# PC O-38:10

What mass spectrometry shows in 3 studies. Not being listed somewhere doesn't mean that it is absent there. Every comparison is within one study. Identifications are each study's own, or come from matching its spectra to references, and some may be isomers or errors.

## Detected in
• HCT116 spheroids (Homo sapiens)	1 study
• HT-29 spheroids (Homo sapiens)	1 study
• lung (Mus musculus)	1 study
• liver (Mus musculus)	1 study
• brain (Mus musculus)	1 study